Title: Genistein

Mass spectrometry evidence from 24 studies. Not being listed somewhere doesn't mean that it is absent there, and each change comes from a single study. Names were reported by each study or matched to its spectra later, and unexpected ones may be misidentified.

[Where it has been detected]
- cecal contents (Mus musculus) — 4 studies
- blood serum (Mus musculus) — 4 studies
- blood plasma (Mus musculus) — 4 studies
- small intestine contents (Mus musculus) — 2 studies
- colon contents (Mus musculus) — 2 studies
- feces (microbial community with Homo sapiens) — 2 studies
- edible part (Glycine max) — 1 study
- blood serum (Homo sapiens) — 1 study
- feces (Homo sapiens) — 1 study
- intestinal lumen (Homo sapiens) — 1 study
- stool (Homo sapiens) — 1 study
- urine (Homo sapiens) — 1 study
- cecal contents (Mus musculus with Clostridioides difficile) — 1 study
- feces (Mus musculus) — 1 study
- blood plasma (Mus musculus with Plasmodium chabaudi) — 1 study
- cecum (Mus musculus with Escherichia coli) — 1 study
- cecum (Mus musculus) — 1 study
- cecal contents (Mus musculus with Eggerthella lenta) — 1 study
- large intestine contents (Mus musculus) — 1 study
- large intestine contents (Mus musculus with Eggerthella lenta) — 1 study
- small intestine contents (Mus musculus with Eggerthella lenta) — 1 study
- colon mucosa (Mus musculus) — 1 study
- stomach contents (Mus musculus) — 1 study
- proximal small intestine contents (Mus musculus) — 1 study
- mid small intestine contents (Mus musculus) — 1 study
- distal small intestine contents (Mus musculus) — 1 study
- blood plasma (Rattus norvegicus) — 1 study

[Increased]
- serum of adult male C57BL/6J mice; antibiotic cocktail vs normal drinking water, both exposed to air: 2.1x (n=7)
- cecal content of cefoperazone-treated adult C57BL/6 mice; 30 h after C. difficile challenge vs before challenge: 3.1x (n=7)
- luminal contents of the cecum of C57BL/6 mice; amoxicillin vs vehicle: 8.9x (n=6)
- luminal contents of the colon of C57BL/6 mice; amoxicillin vs vehicle: 4.6x (n=5)
- feces of infants and young children; age 6 months vs birth: 4x (n=40)
- feces of infants and young children; age 24 months vs birth: 12x (n=40)

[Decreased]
- serum of 6-week-old female CB-17 SCID mice; high-fat diet vs normal diet: quantified only in Normal diet (n=5)
- caecal contents of adult male conventional C57BL/6J mice; restraint stress (collected immediately) vs naive: 2.9x (n=7)
- caecal contents of adult male conventional C57BL/6J mice; restraint stress (collected 45 min later) vs naive: 4x (n=7)